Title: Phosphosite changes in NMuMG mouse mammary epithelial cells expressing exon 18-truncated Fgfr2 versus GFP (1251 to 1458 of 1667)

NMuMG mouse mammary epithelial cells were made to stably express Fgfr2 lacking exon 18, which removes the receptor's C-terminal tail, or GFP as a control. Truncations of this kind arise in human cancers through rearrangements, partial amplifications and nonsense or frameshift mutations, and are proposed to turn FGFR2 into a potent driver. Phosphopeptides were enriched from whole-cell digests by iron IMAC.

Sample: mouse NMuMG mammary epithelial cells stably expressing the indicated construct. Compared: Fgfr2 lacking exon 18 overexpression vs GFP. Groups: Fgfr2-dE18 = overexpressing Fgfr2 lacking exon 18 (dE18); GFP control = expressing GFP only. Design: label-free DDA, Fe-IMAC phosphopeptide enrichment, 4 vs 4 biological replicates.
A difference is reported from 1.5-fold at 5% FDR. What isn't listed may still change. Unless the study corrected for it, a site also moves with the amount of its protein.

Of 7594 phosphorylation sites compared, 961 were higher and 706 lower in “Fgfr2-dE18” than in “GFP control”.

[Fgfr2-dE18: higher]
• Flna S1459 [Q8BTM8] | 1.9-fold, 4/4 agree, q=0.001
• Ddx20 S522 [Q9JJY4] | 1.9-fold, 4/4 agree, q=0.01
• Dennd4c S1221 [A6H8H2] | 1.9-fold, 4/4 agree, q=0.004
• Ppp1r18 S510 [Q8BQ30] | 1.9-fold, 4/4 agree, q=0.0007
• Krt8 S43 [P11679] | 1.9-fold, 3/3 agree, q=0.002
• Cep170 S1195 [Q6A065] | 1.9-fold, 4/4 agree, q=0.01
• Cep170 T1081 [Q6A065] | 1.9-fold, 4/4 agree, q=0.01
• Plekhg3 S1151 [Q4VAC9] | 1.9-fold, 3/3 agree, q=0.03
• Map1b S1778 [P14873] | 1.9-fold, 4/4 agree, q=0.001
• Arhgef7 S673 [Q9ES28] | 1.9-fold, 4/4 agree, q=0.001
• Steap3 S17 [Q8CI59] | 1.9-fold, 4/4 agree, q=0.03
• Add2 S530 [Q9QYB8] | 1.9-fold, 3/3 agree, q=0.01
• Hmga1 S102 [P17095] | 1.8-fold, 4/4 agree, q=0.04
• Krt18 T22 [P05784] | 1.8-fold, 4/4 agree, q=0.008
• Rps6ka3 S392 [P18654] | 1.8-fold, 4/4 agree, q=0.03
• Edc4 S727 [Q3UJB9] | 1.8-fold, 4/4 agree, q=0.05
• Mrtfa S41 [Q8K4J6] | 1.8-fold, 4/4 agree, q=0.02
• Prrc2c S1965 [Q3TLH4] | 1.8-fold, 4/4 agree, q=0.02
• Gsk3b S9 [Q9WV60] | 1.8-fold, 4/4 agree, q=0.004
• Ndrg1 T366 [Q62433] | 1.8-fold, 3/3 agree, q=0.02
• Spats2 S472 [Q8K1N4] | 1.8-fold, 4/4 agree, q=0.002
• Slc12a7 T973 [Q9WVL3] | 1.8-fold, 4/4 agree, q=0.004
• Zfand5 S48 [O88878] | 1.8-fold, 4/4 agree, q=0.02
• Prrc2b S415 [Q7TPM1] | 1.8-fold, 4/4 agree, q=0.002
• Ythdf2 S2 [Q91YT7] | 1.8-fold, 4/4 agree, q=0.04
• Ncoa3 S847 [O09000] | 1.8-fold, 4/4 agree, q=0.005
• Prrc2a S1083 [Q7TSC1] | 1.8-fold, 4/4 agree, q=0.003
• Map1b S1391 [P14873] | 1.8-fold, 4/4 agree, q=0.001
• Rpap3 S117 and/or S120 and/or S122 [Q9D706] | 1.8-fold, 4/4 agree, q=0.05
• Trio S2458 [Q0KL02] | 1.8-fold, 4/4 agree, q=0.01
• Magi1 S1450 [Q6RHR9] | 1.8-fold, 2/2 agree, q=0.04
• Zfp36l1 S92 [P23950] | 1.8-fold, 4/4 agree, q=0.02
• Mapk6 S189 [Q61532] | 1.8-fold, 4/4 agree, q=0.001
• Lrrc8c S215 [Q8R502] | 1.8-fold, 4/4 agree, q=0.03
• Cfl1 S41 [P18760] | 1.8-fold, 4/4 agree, q=0.02
• Jcad S980 [Q5DTX6] | 1.8-fold, 4/4 agree, q=0.008
• Sort1 S819 [Q6PHU5] | 1.8-fold, 4/4 agree, q=0.03
• Atf7 T101 [Q8R0S1] | 1.8-fold, 2/2 agree, q=0.05
• Clcc1 S433 [Q99LI2] | 1.8-fold, 4/4 agree, q=0.05
• Ppp1r18 S212 [Q8BQ30] | 1.8-fold, 4/4 agree, q=0.004
• Mast4 S283 [Q811L6] | 1.8-fold, 4/4 agree, q=0.01
• Ube4b S105 [Q9ES00] | 1.8-fold, 4/4 agree, q=0.004
• Wdr44 S563 [Q6NVE8] | 1.8-fold, 4/4 agree, q=0.02
• Frmd6 S525 [Q8C0V9] | 1.8-fold, 4/4 agree, q=0.03
• Araf S157 [P04627] | 1.8-fold, 4/4 agree, q=0.003
• Arhgap22 S387 [Q8BL80] | 1.8-fold, 4/4 agree, q=0.02
• Sgta S307 [Q8BJU0] | 1.8-fold, 4/4 agree, q=0.002
• Eif4g1 S1081 [Q6NZJ6] | 1.8-fold, 4/4 agree, q=0.003
• Rapgef3 S859 [Q8VCC8] | 1.8-fold, 4/4 agree, q=0.01
• Otud7b T698 [B2RUR8] | 1.8-fold, 4/4 agree, q=0.004
• Mrtfa S606 [Q8K4J6] | 1.8-fold, 4/4 agree, q=0.0007
• Camsap1 S1069 [A2AHC3] | 1.8-fold, 4/4 agree, q=0.01
• Arhgef1 S905 [Q61210] | 1.8-fold, 4/4 agree, q=0.002
• Tns2 S1003 [Q8CGB6] | 1.8-fold, 4/4 agree, q=0.05
• Tbc1d4 T649 [Q8BYJ6] | 1.8-fold, 4/4 agree, q=0.004
• Eif4g3 S1151 [Q80XI3] | 1.8-fold, 4/4 agree, q=0.02
• Lrrc8c S212 [Q8R502] | 1.8-fold, 4/4 agree, q=0.03
• Trappc12 S314 [Q8K2L8] | 1.8-fold, 4/4 agree, q=0.006
• Frmd6 S544 [Q8C0V9] | 1.8-fold, 4/4 agree, q=0.003
• Micall1 S480 [Q8BGT6] | 1.8-fold, 4/4 agree, q=0.03
• Mapk3 Y205 [Q63844] | 1.8-fold, 4/4 agree, q=0.03
• Map2 T1620 [P20357] | 1.8-fold, 4/4 agree, q=0.007
• Ppp1r18 S146 [Q8BQ30] | 1.8-fold, 4/4 agree, q=0.001
• Tbc1d10a S407 [P58802] | 1.8-fold, 4/4 agree, q=0.004
• Map1b S1255 [P14873] | 1.8-fold, 4/4 agree, q=0.005
• Sh3pxd2b S551 [A2AAY5] | 1.8-fold, 4/4 agree, q=0.01
• Cert1 S377 [Q9EQG9] | 1.8-fold, 4/4 agree, q=0.03
• Tjp2 S395 [Q9Z0U1] | 1.8-fold, 4/4 agree, q=0.0009
• Ppp1r13l S102 [Q5I1X5] | 1.8-fold, 3/3 agree, q=0.01
• Anxa2 S2 [P07356] | 1.8-fold, 3/3 agree, q=0.02
• Arhgef5 S782 [E9Q7D5] | 1.8-fold, 4/4 agree, q=0.006
• Tnks1bp1 S911 [P58871] | 1.8-fold, 4/4 agree, q=0.001
• Arhgef2 S955 [Q60875] | 1.8-fold, 3/3 agree, q=0.03
• Dlg5 S264 [E9Q9R9] | 1.8-fold, 4/4 agree, q=0.009
• Aarsd1 S88 [Q3THG9] | 1.8-fold, 4/4 agree, q=0.003
• Cdkn2a S81 [Q64364-2] | 1.8-fold, 4/4 agree, q=0.004
• Cnot4 S432 [Q8BT14] | 1.8-fold, 4/4 agree, q=0.003
• Ppfibp1 S500 [Q8C8U0] | 1.8-fold, 4/4 agree, q=0.008
• Chp1 T7 [P61022] | 1.8-fold, 4/4 agree, q=0.002
• Macf1 S1367 [Q9QXZ0] | 1.8-fold, 4/4 agree, q=0.02
• Afdn S1795 [Q9QZQ1] | 1.8-fold, 4/4 agree, q=0.02
• Mettl1 S21 [Q9Z120] | 1.8-fold, 4/4 agree, q=0.005
• Flna S2327 [Q8BTM8] | 1.8-fold, 4/4 agree, q=0.01
• Vash2 S302 [Q8C5G2] | 1.8-fold, 4/4 agree, q=0.003
• Plekhg3 S1152 [Q4VAC9] | 1.8-fold, 3/3 agree, q=0.03
• Ktn1 S75 [Q61595] | 1.8-fold, 4/4 agree, q=0.0009
• Stmn1 S25 [P54227] | 1.8-fold, 4/4 agree, q=0.004
• Cic S2275 [Q924A2] | 1.8-fold, 4/4 agree, q=0.03
• Smad3 T8 [Q8BUN5] | 1.8-fold, 4/4 agree, q=0.05
• Slc12a2 T210 [P55012] | 1.8-fold, 3/3 agree, q=0.04
• Epha2 Y773 [Q03145] | 1.8-fold, 4/4 agree, q=0.01
• Larp1 S751 [Q6ZQ58] | 1.8-fold, 4/4 agree, q=0.007
• Bin1 S324 [O08539] | 1.8-fold, 4/4 agree, q=0.002
• Bltp3b S934 [A2RSJ4] | 1.7-fold, 4/4 agree, q=0.04
• Yap1 S149 [P46938] | 1.7-fold, 4/4 agree, q=0.04
• Map1b S1789 [P14873] | 1.7-fold, 4/4 agree, q=0.004
• Gab2 S143 [Q9Z1S8] | 1.7-fold, 4/4 agree, q=0.04
• Sipa1l3 S201 [G3X9J0] | 1.7-fold, 2/2 agree, q=0.04
• Akt1s1 T247 [Q9D1F4] | 1.7-fold, 4/4 agree, q=0.002
• Pdcd4 S457 [Q61823] | 1.7-fold, 4/4 agree, q=0.006
• Add2 S618 [Q9QYB8] | 1.7-fold, 4/4 agree, q=0.004
• Camk2d S330 [Q6PHZ2] | 1.7-fold, 4/4 agree, q=0.004
• Add2 S614 [Q9QYB8] | 1.7-fold, 4/4 agree, q=0.009
• Ralgapa2 S486 [A3KGS3] | 1.7-fold, 4/4 agree, q=0.02

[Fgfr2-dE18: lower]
• Wasl S426 [Q91YD9] | 1.6-fold, 4/4 agree, q=0.0006
• Itgb4 S1470 [A2A863] | 1.6-fold, 4/4 agree, q=0.01
• Ajuba S185 [Q91XC0] | 1.6-fold, 4/4 agree, q=0.02
• Sipa1 S65 [P46062] | 1.6-fold, 4/4 agree, q=0.05
• Afdn S1107 [Q9QZQ1] | 1.6-fold, 4/4 agree, q=0.02
• Sh3bp4 S295 [Q921I6] | 1.6-fold, 3/3 agree, q=0.01
• Tjp2 S421 [Q9Z0U1] | 1.6-fold, 3/3 agree, q=0.01
• Tbc1d10b S673 [Q8BHL3] | 1.6-fold, 4/4 agree, q=0.02
• Pole T2020 [Q9WVF7] | 1.6-fold, 4/4 agree, q=0.01
• Cavin2 S203 and/or S204 [Q63918] | 1.6-fold, 4/4 agree, q=0.01
• Mia2 S1131 [Q91ZV0] | 1.6-fold, 4/4 agree, q=0.01
• Prkab1 S108 [Q9R078] | 1.6-fold, 4/4 agree, q=0.008
• Tcp11l1 S55 [Q8BTG3] | 1.6-fold, 3/3 agree, q=0.03
• Lrba S1770 [Q9ESE1] | 1.6-fold, 2/2 agree, q=0.03
• Nherf1 S285 [P70441] | 1.6-fold, 4/4 agree, q=0.004
• Brca1 S686 [P48754] | 1.6-fold, 4/4 agree, q=0.002
• Pkn1 S920 [P70268] | 1.6-fold, 4/4 agree, q=0.008
• Cenpu S164 [Q8C4M7] | 1.6-fold, 4/4 agree, q=0.01
• Bcar1 S432 [Q61140] | 1.6-fold, 4/4 agree, q=0.002
• Bacc1 S96 [Q9DCT6] | 1.6-fold, 2/2 agree, q=0.04
• Tcp1 S544 [P11983] | 1.6-fold, 3/3 agree, q=0.005
• Tra2b S16 [P62996] | 1.6-fold, 2/2 agree, q=0.04
• Capza2 S9 [P47754] | 1.6-fold, 4/4 agree, q=0.01
• Phip S1281 and/or S1283 [Q8VDD9] | 1.6-fold, 4/4 agree, q=0.01
• Synj1 S1175 [Q8CHC4] | 1.6-fold, 4/4 agree, q=0.03
• Uhrf1 S289 [Q8VDF2] | 1.6-fold, 4/4 agree, q=0.01
• Helb S942 [Q6NVF4] | 1.6-fold, 4/4 agree, q=0.01
• Rere S642 [Q80TZ9] | 1.6-fold, 4/4 agree, q=0.005
• Tdp1 S119 [Q8BJ37] | 1.6-fold, 4/4 agree, q=0.03
• Pde7a S87 [P70453] | 1.6-fold, 3/3 agree, q=0.04
• Dlgap5 S680 [Q8K4R9] | 1.6-fold, 2/2 agree, q=0.02
• Synrg S1067 [Q5SV85] | 1.6-fold, 4/4 agree, q=0.02
• Cobll1 S897 [Q3UMF0] | 1.6-fold, 4/4 agree, q=0.005
• Phldb2 S411 [Q8K1N2] | 1.6-fold, 4/4 agree, q=0.03
• Mdc1 T782 [Q5PSV9] | 1.6-fold, 3/3 agree, q=0.02
• Pds5a T731 [Q6A026] | 1.6-fold, 4/4 agree, q=0.02
• Myo18a S1994 [Q9JMH9] | 1.6-fold, 3/3 agree, q=0.01
• Fbxo42 S488 [Q6PDJ6] | 1.6-fold, 4/4 agree, q=0.007
• Eif3b S90 [Q8JZQ9] | 1.6-fold, 4/4 agree, q=0.04
• Ddx3x S594 [Q62167] | 1.6-fold, 4/4 agree, q=0.002
• Pkn2 S621 [Q8BWW9] | 1.6-fold, 4/4 agree, q=0.008
• Slc38a10 S887 [Q5I012] | 1.6-fold, 4/4 agree, q=0.01
• Irs2 S675 [P81122] | 1.6-fold, 4/4 agree, q=0.01
• Helb S402 [Q6NVF4] | 1.6-fold, 4/4 agree, q=0.03
• Numa1 S1844 [E9Q7G0] | 1.5-fold, 4/4 agree, q=0.03
• Tmpo S67 [Q61029-3] | 1.5-fold, 4/4 agree, q=0.005
• Fam174c S93 and/or S96 [Q9DAZ5] | 1.5-fold, 2/2 agree, q=0.01
• Slirp S105 [Q9D8T7] | 1.5-fold, 4/4 agree, q=0.05
• Nucks1 S61 [Q80XU3] | 1.5-fold, 4/4 agree, q=0.04
• Prkar2a S96 [P12367] | 1.5-fold, 4/4 agree, q=0.002
• Tns3 S946 [Q5SSZ5] | 1.5-fold, 4/4 agree, q=0.004
• Itgb4 S1499 [A2A863] | 1.5-fold, 3/3 agree, q=0.01
• Pds5a T1207 [Q6A026] | 1.5-fold, 4/4 agree, q=0.02
• Ethe1 S14 [Q9DCM0] | 1.5-fold, 4/4 agree, q=0.02
• Arfgef1 S1566 [G3X9K3] | 1.5-fold, 4/4 agree, q=0.01
• Mta2 S435 [Q9R190] | 1.5-fold, 4/4 agree, q=0.003
• H4c1 S48 [P62806] | 1.5-fold, 4/4 agree, q=0.008
• Cspp1 S869 [B2RX88] | 1.5-fold, 4/4 agree, q=0.01
• Pml S528 [Q60953] | 1.5-fold, 4/4 agree, q=0.01
• Lmnb1 S24 [P14733] | 1.5-fold, 4/4 agree, q=0.008
• Afdn S1182 [Q9QZQ1] | 1.5-fold, 4/4 agree, q=0.01
• Ablim1 S502 [Q8K4G5] | 1.5-fold, 2/2 agree, q=0.03
• Gsr S29 [P47791] | 1.5-fold, 4/4 agree, q=0.03
• Trpm4 S527 [Q7TN37] | 1.5-fold, 4/4 agree, q=0.003
• Magi3 S954 [Q9EQJ9] | 1.5-fold, 4/4 agree, q=0.01
• Wrnip1 S153 [Q91XU0] | 1.5-fold, 4/4 agree, q=0.004
• Fam83h S915 [Q148V8] | 1.5-fold, 4/4 agree, q=0.005
• Osbpl3 S272 [Q9DBS9] | 1.5-fold, 4/4 agree, q=0.004
• Zfyve19 S69 [Q9DAZ9] | 1.5-fold, 4/4 agree, q=0.006
• Cenpt S279 [Q3TJM4] | 1.5-fold, 4/4 agree, q=0.01
• Deptor S280 [Q570Y9] | 1.5-fold, 4/4 agree, q=0.04
• Haus8 S111 [Q99L00] | 1.5-fold, 4/4 agree, q=0.009
• Plch1 S971 [Q4KWH5] | 1.5-fold, 4/4 agree, q=0.01
• Wrnip1 S65 [Q91XU0] | 1.5-fold, 4/4 agree, q=0.006
• Rps6ka3 S369 [P18654] | 1.5-fold, 4/4 agree, q=0.008
• Cep120 T368 [Q7TSG1] | 1.5-fold, 3/3 agree, q=0.03
• Arhgef5 S720 [E9Q7D5] | 1.5-fold, 4/4 agree, q=0.006
• Vps4b S102 [P46467] | 1.5-fold, 4/4 agree, q=0.03
• Cobll1 T183 [Q3UMF0] | 1.5-fold, 4/4 agree, q=0.005
• Pcyt1a S347 [P49586] | 1.5-fold, 4/4 agree, q=0.01
• Fcho2 S394 [Q3UQN2] | 1.5-fold, 4/4 agree, q=0.02
• Tmpo T207 [Q61029-3] | 1.5-fold, 3/3 agree, q=0.02
• Gmip S436 [Q6PGG2] | 1.5-fold, 4/4 agree, q=0.002
• Klf3 S78 [Q60980] | 1.5-fold, 4/4 agree, q=0.04
• Cobll1 S1028 [Q3UMF0] | 1.5-fold, 4/4 agree, q=0.004
• Nup214 S930 [Q80U93] | 1.5-fold, 4/4 agree, q=0.005
• Usp6nl S544 [Q80XC3] | 1.5-fold, 4/4 agree, q=0.007
• Nucks1 S58 [Q80XU3] | 1.5-fold, 4/4 agree, q=0.02
• Arhgap12 S238 [Q8C0D4] | 1.5-fold, 4/4 agree, q=0.002
• Sptbn1 S2168 [Q62261] | 1.5-fold, 4/4 agree, q=0.006
• Pi4kb S511 [Q8BKC8] | 1.5-fold, 4/4 agree, q=0.005
• Uimc1 S379 [Q5U5Q9] | 1.5-fold, 3/3 agree, q=0.02
• Lmna S392 [P48678] | 1.5-fold, 4/4 agree, q=0.0009
• Irf3 S135 [P70671] | 1.5-fold, 4/4 agree, q=0.007
• Stat5a S779 [P42230] | 1.5-fold, 4/4 agree, q=0.006
• Golm1 S213 [Q91XA2] | 1.5-fold, 4/4 agree, q=0.02
• Chaf1b S436 [Q9D0N7] | 1.5-fold, 3/3 agree, q=0.03
• Epb41l4a S389 [P52963] | 1.5-fold, 3/3 agree, q=0.02
• Ptk2b S375 [Q9QVP9] | 1.5-fold, 4/4 agree, q=0.01
• Mcmbp S298 [Q8R3C0] | 1.5-fold, 3/3 agree, q=0.02
• Hirip3 S231 and/or S234 [Q8BLH7] | 1.5-fold, 4/4 agree, q=0.01
• Rps27 S11 [Q6ZWU9] | 1.5-fold, 4/4 agree, q=0.03
• Klf3 S249 [Q60980] | 1.5-fold, 4/4 agree, q=0.01
• Tut1 S655 [Q8R3F9] | 1.5-fold, 4/4 agree, q=0.007